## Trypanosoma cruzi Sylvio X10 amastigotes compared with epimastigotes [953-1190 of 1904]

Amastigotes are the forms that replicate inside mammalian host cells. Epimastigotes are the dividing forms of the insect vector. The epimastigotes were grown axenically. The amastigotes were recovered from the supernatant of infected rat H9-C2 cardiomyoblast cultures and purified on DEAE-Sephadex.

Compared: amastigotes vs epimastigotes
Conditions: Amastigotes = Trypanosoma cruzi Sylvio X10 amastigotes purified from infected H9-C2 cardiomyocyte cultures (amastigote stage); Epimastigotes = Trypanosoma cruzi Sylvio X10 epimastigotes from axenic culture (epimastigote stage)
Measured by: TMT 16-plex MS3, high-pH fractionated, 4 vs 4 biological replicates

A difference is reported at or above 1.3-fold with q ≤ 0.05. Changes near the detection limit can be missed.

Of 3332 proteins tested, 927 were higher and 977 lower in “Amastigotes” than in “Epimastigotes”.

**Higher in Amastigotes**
TCDM_14147 (SKP1 component dimerisation domain-containing protein): 2.3-fold; C4B63_19g101 (U-rich RNA-binding protein UBP-2): 2.3-fold; ECC02_001470 (Sialidase domain-containing protein): 2.3-fold; TCDM_10631 (Trans-sialidase): 2.3-fold; MOQ_000477 (Uncharacterized protein): 2.3-fold; TCDM_02041 (WD repeat-containing protein 19): 2.3-fold; TCDM_14364 (Uncharacterized protein): 2.3-fold; C3747_73g12 (Putative DnaJ chaperone protein): 2.3-fold; C4B63_28g47 (Serine/threonine-protein phosphatase 4 regulatory subunit 4): 2.3-fold; C4B63_30g193 (Damage-control phosphatase ARMT1-like metal-binding domain-containing protein): 2.3-fold; Tc00.1047053506977.60 (MICOS complex subunit MIC10): 2.3-fold; Tc00.1047053506945.200 (Mago nashi-like protein, putative): 2.3-fold; C3747_336g6 (Putative monoglyceride lipase): 2.3-fold; TCDM_02029 (Repressor activator protein 1): 2.3-fold; C4B63_76g136 (Pre-mRNA-splicing factor 18): 2.3-fold; C4B63_4g98 (Uncharacterized protein): 2.3-fold.
C4B63_4g469 (C-CAP/cofactor C-like domain-containing protein): 2.3-fold; Tc00.1047053509799.30 (G-actin binding protein, putative): 2.3-fold; C4B63_27g211 (Uncharacterized protein): 2.2-fold; C3747_28g351 (Dynein heavy chain region D6 P-loop domain-containing protein): 2.2-fold; TCDM_06548 (Dolichyl-P-Man:GDP-Man5GlcNAc2-PP-dolichyl alpha-1,3-mannosyltransferase): 2.2-fold; TCDM_01810 (Uncharacterized protein): 2.2-fold; C4B63_6g98 (RNA uridylyltransferase): 2.2-fold; C4B63_178g43 (tRNA ligase phosphodiesterase domain-containing protein): 2.2-fold; TCDM_06378 (Leucine-rich repeat protein): 2.2-fold; C4B63_2g289 (Heat shock protein 70 (Hsp70)): 2.2-fold; C4B63_4g116 (Histone chaperone RTT106/FACT complex subunit SPT16-like middle domain-containing protein): 2.2-fold; C3747_139g48 (Putative 40S ribosomal protein S9): 2.2-fold; TCDM_07694 (Uncharacterized protein): 2.2-fold; C4B63_242g1 (Zinc finger LSD1-type domain-containing protein): 2.2-fold; TCDM_06910 (Uncharacterized protein): 2.2-fold; Tc00.1047053509877.30 (Guanine nucleotide-binding protein beta subunit-like protein, putative): 2.2-fold.
C3747_23g851c (ACB domain-containing protein): 2.2-fold; TCDM_04832 (Cilia- and flagella-associated protein 300): 2.2-fold; TCDM_00969 (Vesicle-fusing ATPase): 2.2-fold; C4B63_2g92 (Uncharacterized protein): 2.2-fold; C4B63_19g254 (Putative copper-transporting ATPase-like protein): 2.2-fold; C4B63_50g6 (Conserved oligomeric Golgi complex subunit 7): 2.2-fold; TCDM_05074 (Coatomer subunit epsilon): 2.2-fold; Tc00.1047053511725.174 (Sm protein G): 2.2-fold; C4B63_55g66 (Amidase domain-containing protein): 2.2-fold; C4B63_2g346 (Uncharacterized protein): 2.2-fold; C3747_234g49 (Trypanosoma Tc-38 (p38) protein domain-containing protein): 2.2-fold; Tc00.1047053510431.20 (Uncharacterized protein): 2.2-fold; C4B63_48g25 (WW domain-containing protein): 2.2-fold; TCDM_01806 (Uncharacterized protein): 2.2-fold; C4B63_7g325 (Putative ankyrin): 2.2-fold; TCDM_03990 (Monooxygenase): 2.2-fold.
C3747_40g300c (Tim10-like domain-containing protein): 2.2-fold; Tc00.1047053504157.70 (GRIP domain-containing protein): 2.2-fold; TPNI (Tryparedoxin): 2.1-fold; C4B63_159g4 (Putative trans-sialidase, Group II): 2.1-fold; Tc00.1047053510101.70 (Pretranslocation protein, alpha subunit, putative): 2.1-fold; TCDM_02122 (Kinesin): 2.1-fold; TCDM_13966 (Ribosomal protein S19): 2.1-fold; MOQ_001322 (Probable eukaryotic initiation factor 4A): 2.1-fold; TCDM_08477 (LMBR1-like membrane protein): 2.1-fold; Tc00.1047053506957.110 (SNF-7-like protein, putative): 2.1-fold; C4B63_248g14 (Glucose-6-phosphate isomerase): 2.1-fold; C4B63_17g64 (PTBP1-like RNA recognition motif 2 domain-containing protein): 2.1-fold; C4B63_3g1102 (OTU domain-containing protein): 2.1-fold; C4B63_17g115 (Putative ADP-ribosylation factor GTPase activating protein 1): 2.1-fold; C4B63_16g148 (Putative vesicle transport v-SNARE 11): 2.1-fold; Tc00.1047053506855.140 (Vesicule-associated membrane protein, putative): 2.1-fold.
TCDM_06709 (C2 domain-containing protein): 2.1-fold; C4B63_4g477 (RNA helicase): 2.1-fold; C4B63_40g106 (AP-3 complex subunit beta): 2.1-fold; TCDM_13639 (DUF3456 domain-containing protein): 2.1-fold; C3747_14g78 (Mitochondrial RNA binding protein): 2.1-fold; TCDM_00017 (SET domain-containing protein): 2.1-fold; C4B63_2g305 (Uncharacterized protein): 2.1-fold; C4B63_38g75 (Uncharacterized protein): 2.1-fold; C3747_98g95 (Putative ATP-dependent zinc metallopeptidase): 2.1-fold; C3747_18g155 (Serine/threonine-protein phosphatase 4 regulatory subunit 1): 2.1-fold; TCDM_09507 (Uncharacterized protein): 2.1-fold; C3747_1g174c (Dynein light chain roadblock): 2.1-fold; C3747_1g173 (Putative Ras-related protein Rab4): 2.1-fold; Tc00.1047053508153.760 (Uncharacterized protein): 2.1-fold; TCDM_04674 (Vacuolar protein sorting-associated protein 35): 2.1-fold; TCDM_02057 (Tetratricopeptide repeat domain 39B): 2.1-fold.
C4B63_42g245 (Protein YIPF): 2.1-fold; C3747_150g10 (200 kDa antigen p200): 2.1-fold; TCDM_08559 (Smr domain-containing protein): 2.1-fold; C4B63_21g249 (Putative nucleoside phosphatase): 2.1-fold; C4B63_4g322 (Putative tubulin cofactor C domain-containing protein RP2): 2.1-fold; C4B63_58g58 (Leucine-rich repeat protein (LRRP)): 2-fold; Tc00.1047053508693.20 (DNA topoisomerase I): 2-fold; C3747_63g149 (Putative phosphomannomutase-like protein): 2-fold; TCDM_02125 (MINDY deubiquitinase domain-containing protein): 2-fold; TCDM_11062 (Chaperone DNAJ protein): 2-fold; TCDM_09452 (Glucosidase II subunit alpha): 2-fold; C4B63_30g145 (Electron transfer flavoprotein subunit alpha): 2-fold; C4B63_137g10 (Coatomer subunit gamma): 2-fold; C4B63_10g126 (Uncharacterized protein): 2-fold; MOQ_009355 (Uncharacterized protein): 2-fold; Tc00.1047053508667.49 (Small nuclear ribonucleoprotein Sm D2): 2-fold.
C4B63_76g22 (Putative cytoskeleton associated protein): 2-fold; C4B63_41g237 (CSD domain-containing protein): 2-fold; MOQ_007971 (60S ribosomal protein L2, putative): 2-fold; TCDM_01002 (Serine/threonine protein phosphatase 2A regulatory subunit): 2-fold; ECC02_007536 (Uncharacterized protein): 2-fold; TCDM_05787 (Uncharacterized protein): 2-fold; C4B63_4g497 (GDP-mannose 4,6-dehydratase): 2-fold; TCDM_03219 (Uncharacterized protein): 2-fold; TCDM_01367 (6-phosphofructo-2-kinase/fructose-2): 2-fold; MOQ_000479 (inositol-polyphosphate 5-phosphatase): 2-fold; C4B63_87g24 (Putative nonspecific lipid-transfer protein): 2-fold; C4B63_6g259 (Translation initiation factor eIF2B subunit gamma): 2-fold; TCDM_14490 (QA-SNARE protein): 2-fold; C4B63_19g23 (Putative intraflagellar transport protein 88): 2-fold; TCDM_00251 (Aminopeptidase): 2-fold; C4B63_483g4 (Putative retrotransposon hot spot (RHS) protein): 2-fold.
TCDM_03509 (isoleucine--tRNA ligase): 2-fold; TCDM_05801 (SNAP protein): 2-fold; C4B63_19g723c (Protein G4): 2-fold; C4B63_19g201 (Amino acid tansporter): 2-fold; C4B63_65g17 (Putative retrotransposon hot spot protein (RHS,)): 2-fold; C3747_13g392 (Putative katanin): 2-fold; C4B63_27g197 (Uncharacterized protein): 2-fold.

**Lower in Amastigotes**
C3747_36g159 (Putative prefoldin subunit): 2.5-fold; C4B63_4g473 (CYTH domain-containing protein): 2.5-fold; TCDM_03128 (DNA topoisomerase 2): 2.5-fold; TCDM_04168 (RING-type E3 ubiquitin transferase): 2.5-fold; Tc00.1047053510355.269 (Cytochrome b5, putative): 2.5-fold; C3747_222g70 (Cilia- and flagella-associated protein 20): 2.5-fold; C3747_10g228 (Zinc finger, MYND-type containing 10): 2.5-fold; C4B63_96g92 (Putative retrotransposon hot spot protein (RHS,)): 2.5-fold; C4B63_42g250 (Guanine nucleotide-binding protein subunit beta-like protein): 2.5-fold; TCDM_08578 (Acetyl-CoA carboxylase): 2.5-fold; C4B63_148g25 (Chaperonin HSP60, mitochondrial): 2.5-fold; C4B63_20g311 (Uncharacterized protein): 2.5-fold; CPSF30 (Cleavage polyadenylation specificity factor CPSF30): 2.5-fold; TCDM_08436 (Peroxisome targeting signal 1 receptor): 2.5-fold; C4B63_95g16 (Uncharacterized protein): 2.5-fold; A0A6B7FQF0 (Phosphodiesterase): 2.5-fold; C3747_2g537 (Glycylpeptide N-tetradecanoyltransferase): 2.5-fold; ECC02_000733 (Myosin motor domain-containing protein): 2.5-fold; C4B63_78g39 (Putative RNA-editing complex protein): 2.5-fold; Tc00.1047053508567.49 (Uncharacterized protein): 2.5-fold; C3747_228g33 (Plasma membrane ATPase): 2.5-fold; ECC02_002101 (V-type proton ATPase subunit H): 2.5-fold; TCDM_00861 (Ubiquitin carboxyl-terminal hydrolase): 2.4-fold; Tc00.1047053511047.40 (NADH-cytochrome b5 reductase): 2.4-fold; MOQ_008400 (G domain-containing protein): 2.4-fold; C4B63_31g109 (Putative ribose-phosphate pyrophosphokinase): 2.4-fold; C4B63_240g5 (Putative trans-sialidase, Group II): 2.4-fold; TCDM_02151 (Chaperonin HSP60/CNP60): 2.4-fold; C3747_96g103 (Protein phosphatase inhibitor 2): 2.4-fold; C3747_264g14 (Putative ABC transporter): 2.4-fold.
C4B63_42g81 (Putative DREV methyltransferase): 2.4-fold; C3747_89g172 (Importin subunit alpha): 2.4-fold; C4B63_7g444 (Putative retrotransposon hot spot (RHS) protein): 2.4-fold; C4B63_14g248 (Protein kinase domain-containing protein): 2.4-fold; C4B63_25g317 (Putative threonine synthase): 2.4-fold; TCDM_04685 (La RNA binding protein): 2.4-fold; C3747_191g46 (Putative transmembrane protein): 2.4-fold; C4B63_9g323 (Uncharacterized protein): 2.4-fold; C4B63_86g2 (J domain-containing protein): 2.4-fold; TCDM_08466 (cytochrome-b5 reductase): 2.4-fold; C3747_14g65 (Eukaryotic translation initiation factor 2 subunit alpha): 2.4-fold; C4B63_241g7 (Putative ribonuclease inhibitor-like protein): 2.4-fold; TCDM_03645 (Endonuclease/exonuclease/phosphatase domain-containing protein): 2.4-fold; C4B63_113g34 (Putative ABC transporter): 2.4-fold; TCDM_08678 (Uncharacterized protein): 2.4-fold; TCDM_05212 (Uncharacterized protein): 2.4-fold; P26643 (Large ribosomal subunit protein P1): 2.4-fold; C4B63_235g10 (Transmembrane protein): 2.4-fold; C3747_41g1242c (Prefoldin subunit): 2.4-fold; C4B63_24g263 (Putative nitrilase): 2.4-fold; C4B63_35g179 (Protein tyrosine phosphatase PRL-1): 2.4-fold; C4B63_4g341 (Putative GPI-anchor transamidase subunit 8 (GPI8)): 2.4-fold; TCDM_05439 (Ubiquinone biosynthesis protein): 2.4-fold; TCDM_06958 (Thioredoxin-like fold domain-containing protein): 2.3-fold; C4B63_9g517 (Putative methionyl-tRNA formyltransferase): 2.3-fold; C3747_1g240 (Putative mitochondrial phosphate transporter): 2.3-fold; C3747_243g33 (Putative cytochrome c oxidase subunit VI): 2.3-fold; C4B63_49g118 (UDP-galactose transporter): 2.3-fold; C4B63_34g313 (Putative casein kinase II, alpha chain): 2.3-fold; TCDM_05259 (Pumilio/PUF RNA binding protein 2): 2.3-fold.
C4B63_57g131 (Glutamate dehydrogenase): 2.3-fold; TCDM_02587 (Uncharacterized protein): 2.3-fold; TCDM_05606 (methionine--tRNA ligase): 2.3-fold; TCDM_05994 (Eukaryotic translation initiation factor 3 subunit 8): 2.3-fold; ECC02_000357 (sterol 22-desaturase): 2.3-fold; C3747_19g192 (Putative mitochondrial RNA binding complex 1 subunit): 2.3-fold; C4B63_41g81 (DUF866 domain-containing protein): 2.3-fold; Tc00.1047053509129.10 (Mitochondrial outer membrane protein porin): 2.3-fold; TCDM_06905 (tRNA (guanine(26)-N(2))-dimethyltransferase): 2.3-fold; C4B63_70g101 (Uncharacterized protein): 2.3-fold; C4B63_2g393 (RRM domain-containing protein): 2.3-fold; TCDM_10416 (Uncharacterized protein): 2.3-fold; C4B63_243g4 (Present in the outer mitochondrial membrane proteome 37): 2.3-fold; C3747_33g216 (Uncharacterized protein): 2.3-fold; TCDM_06211 (Uncharacterized protein): 2.3-fold; C4B63_69g34 (Putative trans-sialidase, Group I): 2.3-fold; TCDM_09441 (Uncharacterized protein): 2.3-fold; C4B63_281g8 (Translation initiation factor eIF2B subunit delta): 2.3-fold; C4B63_13g261 (Uncharacterized protein): 2.3-fold; C4B63_76g56 (tRNA-binding domain-containing protein): 2.3-fold; C4B63_251g12 (PH domain-containing protein): 2.3-fold; C4B63_22g77 (Uncharacterized protein): 2.3-fold; C4B63_28g112 (Mitochondrial RNA binding protein 1): 2.3-fold; C4B63_152g41 (Putative retrotransposon hot spot (RHS) protein): 2.3-fold; TCDM_03501 (CUE domain-containing protein): 2.3-fold; C4B63_18g230 (Uncharacterized protein): 2.3-fold; C3747_11g364 (Putative aspartate aminotransferase): 2.2-fold; C4B63_72g79 (Putative inositol 5-phosphatase 1): 2.2-fold; TCDM_06598 (Retrotransposon hot spot (RHS) protein): 2.2-fold; TCDM_06623 (Flap endonuclease 1): 2.2-fold.
Tc00.1047053507583.20 (Nucleolar protein, putative): 2.2-fold; C4B63_13g242 (Putative 40S ribosomal protein S10): 2.2-fold; C4B63_21g251 (Uncharacterized protein): 2.2-fold; C4B63_2g436 (Present in the outer mitochondrial membrane proteome 11): 2.2-fold; TCDM_04540 (CCT-beta): 2.2-fold; TCDM_14244 (Poly-zinc finger protein 2): 2.2-fold; TCDM_02039 (Uncharacterized protein): 2.2-fold; TCDM_02127 (Eukaryotic translation initiation factor 3 subunit 7-like protein): 2.2-fold; C4B63_105g68 (Putative retrotransposon hot spot (RHS) protein): 2.2-fold; TCDM_08233 (Uncharacterized protein): 2.2-fold; C3747_2g629 (Uncharacterized protein): 2.2-fold; TCDM_04294 (Uncharacterized protein): 2.2-fold; TCDM_06750 (Phosphatidylserine synthase): 2.2-fold; Tc00.1047053504867.40 (Acetyltransferase, putative): 2.2-fold; C3747_68g151 (Putative chaperone DNAJ protein): 2.2-fold; C4B63_330g12 (Eukaryotic translation initiation factor 4E-4): 2.2-fold; ECC02_001753 (60S ribosomal protein L13): 2.2-fold; C4B63_16g95 (RNA helicase): 2.2-fold; TCDM_08893 (Aminoglycoside phosphotransferase domain-containing protein): 2.2-fold; TCDM_07302 (Mitochondrial ATP-dependent zinc metallopeptidase): 2.2-fold; C3747_73g445c (Succinate dehydrogenase cytochrome B subunit): 2.2-fold; TCDM_05177 (Zinc-finger protein ZPR1): 2.2-fold; TCDM_13977 (inorganic diphosphatase): 2.2-fold; C3747_32g174 (UDP-GlcNAc:polypeptide N-acetylglucosaminyltransferase): 2.2-fold; C3747_45g247 (J domain-containing protein): 2.2-fold; ECC02_005897 (Uncharacterized protein): 2.2-fold; Tc00.1047053508637.150 (Ribonuclease L inhibitor, putative): 2.1-fold; TCDM_04319 (Uncharacterized protein): 2.1-fold; C4B63_28g80 (Putative DnaJ chaperone protein): 2.1-fold.